Title: gamma-Glutamyltryptophan

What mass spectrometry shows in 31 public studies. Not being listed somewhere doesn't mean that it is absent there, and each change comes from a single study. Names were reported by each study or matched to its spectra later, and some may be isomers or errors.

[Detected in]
blood plasma (Homo sapiens)	8 studies
blood serum (Mus musculus)	6 studies
blood plasma (Mus musculus)	4 studies
blood serum (Homo sapiens)	3 studies
cecal contents (Mus musculus)	2 studies
cultured cells (Synechococcus elongatus)	2 studies
edible part (Allium cepa)	1 study
edible part (Cicer arietinum)	1 study
edible part (Glycine max)	1 study
latex (Hevea brasiliensis)	1 study
IMR-90 cells (Homo sapiens)	1 study
cecal contents (Mus musculus with Clostridioides difficile)	1 study
lung (Mus musculus)	1 study
feces (Mus musculus)	1 study
blood plasma (Mus musculus with Plasmodium chabaudi)	1 study
cecum (Mus musculus with Escherichia coli)	1 study
cecum (Mus musculus)	1 study
colon mucosa (Mus musculus)	1 study
proximal small intestine contents (Mus musculus)	1 study
mid small intestine contents (Mus musculus)	1 study
distal small intestine contents (Mus musculus)	1 study
fruit (Phoenix dactylifera)	1 study
blood plasma (Rattus norvegicus)	1 study

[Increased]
30 h after C. difficile challenge vs before challenge, in cecal content of cefoperazone-treated adult C57BL/6 mice: 4.6x (n=7)
amoxicillin vs vehicle, in luminal contents of the colon of C57BL/6 mice: 2.5x (n=5)

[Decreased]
mild COVID-19 vs SARS-CoV-2 negative, in serum of patients tested for SARS-CoV-2: 2.6x (n=17)